# Rattus norvegicus Sh3bgr (SH3 domain binding glutamate-rich protein) [D3ZU20]

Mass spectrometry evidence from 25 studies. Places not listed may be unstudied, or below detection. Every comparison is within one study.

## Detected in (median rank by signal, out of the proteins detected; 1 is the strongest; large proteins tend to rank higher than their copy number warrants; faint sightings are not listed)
• primitive heart tube | #460 of 7100 (1 study)
• skeletal muscle | #510 of 3400 (1 study)
• cardiomyocytes | #550 of 4000 (3 studies, 400 to 740)
• heart | #600 of 4200 (9 studies, middle half 550 to 820)
• heart left ventricle | #670 of 3000 (4 studies, 360 to 1400)
• tibialis anterior muscle | #340 of 640 (1 study)
• right ventricle | #1100 of 5300 (1 study)
• left ventricle | #1100 of 5400 (1 study)
• atrial cardiomyocytes | #1200 of 4400 (1 study)
• right atrium | #1400 of 5700 (1 study)
• left atrium | #1500 of 5600 (1 study)
• neurointermediate lobe of pituitary | #3700 of 7400 (2 studies, 3100 to 4300)
• heart primordium | #5000 of 7200 (1 study)

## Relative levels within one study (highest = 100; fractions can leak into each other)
• skeletal muscle 100

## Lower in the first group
• rat INS-1E insulinoma cells; thapsigargin 200 nM (16 h) vs untreated: 1.7-fold (n=2)
• rat INS-1E insulinoma cells; thapsigargin 200 nM (24 h) vs untreated: 1.8-fold (n=2)
• neonatal rat ventricular myocytes in culture; Tbx18 transduction vs GFP transduction: 2.1-fold (n=5)

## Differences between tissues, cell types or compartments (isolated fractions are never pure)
• Rattus norvegicus; cardiac fibroblasts vs cardiomyocytes: 14-fold lower (n=3)
• heart tissue of rats; left atrium vs left ventricle: 1.7-fold lower (n=3)
• heart tissue of rats; right atrium vs right ventricle: 1.6-fold lower (n=3)
• Rattus norvegicus; leg muscle vs kidney: quantified only in leg muscle (n=4)